== Wheel running versus sedentary: male mouse biceps femoris at ZT4 ==

Male mice had free access to a running wheel for 8 weeks or were kept sedentary, and biceps femoris was collected at ZT4, during the resting light phase. Voluntary endurance exercise is known to enlarge the mitochondrial content of skeletal muscle and shift it toward oxidative metabolism.

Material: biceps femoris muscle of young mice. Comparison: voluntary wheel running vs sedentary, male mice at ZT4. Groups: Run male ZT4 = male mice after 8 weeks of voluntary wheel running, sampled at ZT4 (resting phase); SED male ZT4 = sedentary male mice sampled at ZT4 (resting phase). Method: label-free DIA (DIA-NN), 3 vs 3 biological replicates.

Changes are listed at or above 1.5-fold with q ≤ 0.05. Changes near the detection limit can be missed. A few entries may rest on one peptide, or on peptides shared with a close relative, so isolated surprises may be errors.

Of 3851 proteins compared, 92 were higher and 16 lower in “Run male ZT4” than in “SED male ZT4”.

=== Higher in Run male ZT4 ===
D-beta-hydroxybutyrate dehydrogenase, mitochondrial (Bdh1): 3.3-fold, 3/3 agree; L-lactate dehydrogenase B chain (Ldhb): 3-fold, 3/3 agree; Adenylate kinase 4, mitochondrial (Ak4): 2.5-fold, 3/3 agree; Small ribosomal subunit protein uS15m (Mrps15): 2.5-fold, 3/3 agree; Leiomodin-2 (Lmod2): 2.5-fold, 3/3 agree; Isocitrate dehydrogenase [NADP], mitochondrial (Idh2): 2.4-fold, 3/3 agree; Myosin-1 (Myh1): 2.3-fold, 3/3 agree; Carbonic anhydrase 4 (Ca4): 2.1-fold, 3/3 agree; Serine hydrolase-like protein (Serhl): 2.1-fold, 3/3 agree; Succinyl-CoA:3-ketoacid coenzyme A transferase 1, mitochondrial (Oxct1): 2.1-fold, 3/3 agree; Myosin-2 (Myh2): 2.1-fold, 3/3 agree; Acetyl-coenzyme A synthetase 2-like, mitochondrial (Acss1): 2-fold, 3/3 agree; NAD(P)H pyrophosphatase NUDT13, mitochondrial (Nudt13): 2-fold, 3/3 agree; Transmembrane protein 65 (Tmem65): 2-fold, 3/3 agree; Glutathione S-transferase kappa 1 (Gstk1): 2-fold, 3/3 agree; NAD-dependent protein deacetylase sirtuin-3 (Sirt3): 2-fold, 3/3 agree; Dehydrogenase/reductase SDR family member 4 (Dhrs4): 1.9-fold, 3/3 agree; Phytanoyl-CoA dioxygenase, peroxisomal (Phyh): 1.9-fold, 3/3 agree.
Mitochondrial fission process protein 1 (Mtfp1): 1.9-fold, 3/3 agree; Peroxisomal acyl-coenzyme A oxidase 1 (Acox1): 1.9-fold, 3/3 agree; Heat shock protein beta-7 (Hspb7): 1.9-fold, 3/3 agree; 3-ketoacyl-CoA thiolase, mitochondrial (Acaa2): 1.9-fold, 3/3 agree; Cytochrome c oxidase subunit 7C, mitochondrial (Cox7c): 1.9-fold, 3/3 agree; LIM and cysteine-rich domains protein 1 (Lmcd1): 1.9-fold, 3/3 agree; Myoglobin (Mb): 1.9-fold, 3/3 agree; Large ribosomal subunit protein mL53 (Mrpl53): 1.8-fold, 3/3 agree; Kynurenine--oxoglutarate transaminase 3 (Kyat3): 1.8-fold, 3/3 agree; Large ribosomal subunit protein mL48 (Mrpl48): 1.8-fold, 3/3 agree; Creatine kinase S-type, mitochondrial (Ckmt2): 1.8-fold, 3/3 agree; Lipoprotein lipase (Lpl): 1.8-fold, 3/3 agree; ADP-ribosylhydrolase like 1 (Adprhl1): 1.8-fold, 3/3 agree; Transcription termination factor 2, mitochondrial (Mterf2): 1.7-fold, 3/3 agree; Enoyl-CoA delta isomerase 1, mitochondrial (Eci1): 1.7-fold, 3/3 agree; Superoxide dismutase [Mn], mitochondrial (Sod2): 1.7-fold, 3/3 agree; 3-hydroxyisobutyrate dehydrogenase, mitochondrial (Hibadh): 1.7-fold, 3/3 agree; Fatty acid-binding protein, heart (Fabp3): 1.7-fold, 3/3 agree.
2-oxoisovalerate dehydrogenase subunit beta, mitochondrial (Bckdhb): 1.7-fold, 3/3 agree; Electron transfer flavoprotein-ubiquinone oxidoreductase, mitochondrial (Etfdh): 1.7-fold, 3/3 agree; Glutaryl-CoA dehydrogenase, mitochondrial (Gcdh): 1.7-fold, 3/3 agree; Electron transfer flavoprotein regulatory factor 1 (Etfrf1): 1.7-fold, 3/3 agree; COX assembly mitochondrial protein homolog (Cmc1): 1.7-fold, 3/3 agree; Large ribosomal subunit protein bL27m (Mrpl27): 1.7-fold, 3/3 agree; Diablo IAP-binding mitochondrial protein (Diablo): 1.7-fold, 3/3 agree; Electron transfer flavoprotein subunit alpha, mitochondrial (Etfa): 1.7-fold, 3/3 agree; Long-chain specific acyl-CoA dehydrogenase, mitochondrial (Acadl): 1.7-fold, 3/3 agree; Electron transfer flavoprotein subunit beta (Etfb): 1.7-fold, 3/3 agree; Methylmalonyl-CoA epimerase, mitochondrial (Mcee): 1.7-fold, 3/3 agree; Polyribonucleotide nucleotidyltransferase 1, mitochondrial (Pnpt1): 1.7-fold, 3/3 agree; Coiled-coil-helix-coiled-coil-helix domain-containing protein 7 (Chchd7): 1.7-fold, 3/3 agree; Coiled-coil domain-containing protein 127 (Ccdc127): 1.7-fold, 3/3 agree; Atypical kinase COQ8A, mitochondrial (Coq8a): 1.7-fold, 3/3 agree; Large ribosomal subunit protein mL62 (Mrpl58): 1.6-fold, 3/3 agree; Large ribosomal subunit protein bL12m (Mrpl12): 1.6-fold, 3/3 agree; Large ribosomal subunit protein uL15m (Mrpl15): 1.6-fold, 3/3 agree.
Translational activator of cytochrome c oxidase 1 (Taco1): 1.6-fold, 3/3 agree; Mitochondrial coenzyme A transporter SLC25A42 (Slc25a42): 1.6-fold, 3/3 agree; COX assembly mitochondrial protein 2 homolog (Cmc2): 1.6-fold, 3/3 agree; Enoyl-CoA hydratase, mitochondrial (Echs1): 1.6-fold, 3/3 agree; 2-oxoisovalerate dehydrogenase subunit alpha (Bckdha): 1.6-fold, 3/3 agree; Alpha-crystallin B chain (Cryab): 1.6-fold, 3/3 agree; NADH dehydrogenase [ubiquinone] 1 beta subcomplex subunit 11, mitochondrial (Ndufb11): 1.6-fold, 3/3 agree; Trifunctional enzyme subunit alpha, mitochondrial (Hadha): 1.6-fold, 3/3 agree; NADH dehydrogenase [ubiquinone] 1 alpha subcomplex assembly factor 4 (Ndufaf4): 1.6-fold, 3/3 agree; NADH dehydrogenase [ubiquinone] 1 beta subcomplex subunit 6 (Ndufb6): 1.6-fold, 3/3 agree; NADPH:adrenodoxin oxidoreductase, mitochondrial (Fdxr): 1.6-fold, 3/3 agree; Inorganic pyrophosphatase 2, mitochondrial (Ppa2): 1.6-fold, 3/3 agree; Medium-chain specific acyl-CoA dehydrogenase, mitochondrial (Acadm): 1.6-fold, 3/3 agree; Large ribosomal subunit protein mL50 (Mrpl50): 1.6-fold, 3/3 agree; PGC-1 and ERR-induced regulator in muscle protein 1 (Perm1): 1.6-fold, 3/3 agree; Translation factor Guf1, mitochondrial (Guf1): 1.6-fold, 3/3 agree; AFG1-like ATPase (Afg1l): 1.6-fold, 3/3 agree; Elongation factor Ts, mitochondrial (Tsfm): 1.6-fold, 3/3 agree.
Delta(3,5)-Delta(2,4)-dienoyl-CoA isomerase, mitochondrial (Ech1): 1.6-fold, 3/3 agree; GrpE protein homolog 1, mitochondrial (Grpel1): 1.6-fold, 3/3 agree; Cytochrome c oxidase subunit 7A1, mitochondrial (Cox7a1): 1.6-fold, 3/3 agree; NADH dehydrogenase [ubiquinone] iron-sulfur protein 5 (Ndufs5): 1.6-fold, 3/3 agree; Peroxiredoxin-5, mitochondrial (Prdx5): 1.6-fold, 3/3 agree; L-threonine aldolase (Tha1): 1.5-fold, 3/3 agree; Sodium/potassium-transporting ATPase subunit beta-1 (Atp1b1): 1.5-fold, 3/3 agree; Very long-chain specific acyl-CoA dehydrogenase, mitochondrial (Acadvl): 1.5-fold, 3/3 agree; Tetratricopeptide repeat protein 38 (Ttc38): 1.5-fold, 3/3 agree; NADH dehydrogenase [ubiquinone] 1 alpha subcomplex subunit 11 (Ndufa11): 1.5-fold, 3/3 agree; Stress-70 protein, mitochondrial (Hspa9): 1.5-fold, 3/3 agree; NADH dehydrogenase [ubiquinone] iron-sulfur protein 6, mitochondrial (Ndufs6): 1.5-fold, 3/3 agree; Complex I intermediate-associated protein 30, mitochondrial (Ndufaf1): 1.5-fold, 3/3 agree; Mitochondrial proton/calcium exchanger protein (Letm1): 1.5-fold, 3/3 agree; Carnitine O-palmitoyltransferase 2, mitochondrial (Cpt2): 1.5-fold, 3/3 agree; NADH dehydrogenase [ubiquinone] 1 alpha subcomplex subunit 12 (Ndufa12): 1.5-fold, 3/3 agree; Cytochrome c oxidase subunit 6B1 (Cox6b1): 1.5-fold, 3/3 agree; 3-ketoacyl-CoA thiolase A, peroxisomal (Acaa1a): 1.5-fold, 3/3 agree.
Complement component 1 Q subcomponent-binding protein, mitochondrial (C1qbp): 1.5-fold, 3/3 agree; Enoyl-CoA hydratase domain-containing protein 3, mitochondrial (Echdc3): 1.5-fold, 3/3 agree.

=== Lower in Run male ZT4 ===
Glycosaminoglycan xylosylkinase (Fam20b): 1.9-fold, 3/3 agree; Myosin, heavy chain 15 (Myh15): 1.9-fold, 3/3 agree; MAP kinase-activated protein kinase 5 (Mapkapk5): 1.9-fold, 3/3 agree; Glutamate-rich WD repeat-containing protein 1 (Grwd1): 1.9-fold, 2/2 agree; Fructose-1,6-bisphosphatase isozyme 2 (Fbp2): 1.9-fold, 3/3 agree; Myosin-3 (Myh3): 1.9-fold, 3/3 agree; Methyltransferase-like 26 (Mettl26): 1.8-fold, 3/3 agree; E3 ubiquitin-protein ligase NHLRC1 (Nhlrc1): 1.7-fold, 3/3 agree; Glutathione peroxidase 7 (Gpx7): 1.6-fold, 3/3 agree; Small nuclear ribonucleoprotein F (Snrpf): 1.6-fold, 3/3 agree; Tropomodulin-1 (Tmod1): 1.5-fold, 3/3 agree; CTP synthase 1 (Ctps1): 1.5-fold, 3/3 agree; 8-oxo-dGDP phosphatase NUDT18 (Nudt18): 1.5-fold, 3/3 agree; Dual specificity phosphatase 29 (Dusp29): 1.5-fold, 3/3 agree; Golgi reassembly-stacking protein 2 (Gorasp2): 1.5-fold, 3/3 agree; Multiple inositol polyphosphate phosphatase 1 (Minpp1): 1.5-fold, 3/3 agree.

The proteins that rise are largely mitochondrial: ketone-body enzymes (Bdh1, Oxct1), the fatty acid oxidation enzyme Acaa2, respiratory chain subunits, mitochondrial ribosomal proteins and Sirt3, with peroxisomal Acox1 also up. Myoglobin and Ldhb also rise, along with the fast myosins Myh1 and Myh2, which fits an oxidative remodelling of fibres. The developmental myosin Myh3 falls.